== GARIN5B Golgi-associated RAB2 interactor protein 5B in Homo sapiens [Q8N5Q1] ==

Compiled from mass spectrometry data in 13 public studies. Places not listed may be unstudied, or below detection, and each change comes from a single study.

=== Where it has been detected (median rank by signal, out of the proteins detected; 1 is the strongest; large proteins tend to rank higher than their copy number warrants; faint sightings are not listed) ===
  sperm  rank 990 of 3300 (8 studies, middle half 460 to 1400)
  KCNR cells  rank 2500 of 8700 (1 study)
  MAST109 cells  rank 2500 of 8700 (1 study)
  Mast97 cells  rank 2600 of 8700 (1 study)
  skeletal muscle  rank 2700 of 5100 (1 study)
  Jurkat cells  rank 4300 of 7500 (1 study)
  SK-MEL-147 cells  rank 5100 of 8000 (1 study)
  NCI-H2030 cells  rank 5300 of 7900 (1 study)
  SK-MEL-2 cells  rank 5300 of 8000 (1 study)

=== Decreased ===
  human A375 melanoma cells; riboflavin-deficient vs 1 µM riboflavin medium, 96 h: 3.5x (n=5)
  human A375 melanoma cells; riboflavin-deficient vs 1 µM riboflavin medium, 144 h: 7.1x (n=5)

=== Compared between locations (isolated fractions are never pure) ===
  human neural stem cells; nucleus vs cytosol: 1.9x lower (n=4)